SOD3 – Superoxide dismutase, Canis lupus

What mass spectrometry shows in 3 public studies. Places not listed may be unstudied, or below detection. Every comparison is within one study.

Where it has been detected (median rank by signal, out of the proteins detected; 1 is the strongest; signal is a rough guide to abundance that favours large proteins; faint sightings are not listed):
- mammary tumor [#90 of 2000 (1 study)]
- cerebrospinal fluid [#220 of 1000 (1 study)]
- endothelial colony-forming cells [#3400 of 7200 (1 study)]

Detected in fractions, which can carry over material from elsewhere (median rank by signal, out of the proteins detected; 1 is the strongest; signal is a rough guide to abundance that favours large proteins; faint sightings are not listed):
- cerebrospinal fluid, SEC fraction 5 [#68 of 1200 (1 study)]
- cerebrospinal fluid, SEC fraction 4 [#80 of 1100 (1 study)]
- cerebrospinal fluid, extracellular vesicles [#180 of 1300 (1 study)]
- cerebrospinal fluid, depleted of abundant proteins [#320 of 1100 (1 study)]

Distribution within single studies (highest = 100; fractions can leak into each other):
- fractions of cerebrospinal fluid: SEC fraction 5 100, SEC fraction 4 96, extracellular vesicles 26, whole 14, down to depleted of abundant proteins 9

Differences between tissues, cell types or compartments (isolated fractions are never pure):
- SEC fraction 3 vs SEC fraction 4, in pooled cerebrospinal fluid from dogs: 5.6x lower (n=3)
- SEC fraction 3 vs SEC fraction 5, in pooled cerebrospinal fluid from dogs: 4.9x lower (n=3)